Title: A0A287M1N6 (Alpha-1 4 glucan phosphorylase), Hordeum vulgare

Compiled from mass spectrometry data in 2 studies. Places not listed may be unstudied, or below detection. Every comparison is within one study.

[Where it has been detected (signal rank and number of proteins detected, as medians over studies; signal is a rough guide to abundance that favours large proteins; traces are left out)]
- root	rank 140 of 1900 (1 study)
- shoot	rank 340 of 1800 (1 study)
- root tip	rank 920 of 3900 (1 study)

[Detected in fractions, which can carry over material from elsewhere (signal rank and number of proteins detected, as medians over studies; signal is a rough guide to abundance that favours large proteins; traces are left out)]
- root tip, chromosome-depleted fraction	rank 600 of 4200 (1 study)
- root tip, chromosomes	rank 770 of 3400 (1 study)

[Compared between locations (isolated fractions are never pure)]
- Hordeum vulgare | shoot vs root, untreated | 2.2-fold lower (n=3)